== Slc22a8 – Organic anion transporter 3, Rattus norvegicus ==

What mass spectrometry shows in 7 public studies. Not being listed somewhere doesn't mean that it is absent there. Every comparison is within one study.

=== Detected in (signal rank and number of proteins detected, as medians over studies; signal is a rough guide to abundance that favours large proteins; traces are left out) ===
glomerulus | rank 790 of 6200 (1 study)
kidney | rank 740 of 4000 (6 studies, 540 to 1900)
kidney tubules | rank 910 of 5900 (1 study)

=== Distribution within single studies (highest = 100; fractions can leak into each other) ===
kidney 100

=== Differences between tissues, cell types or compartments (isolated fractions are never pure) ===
kidney vs lung [Rattus norvegicus]: quantified only in kidney (n=8, technical repeats)
testis vs kidney [Rattus norvegicus]: quantified only in kidney (n=4)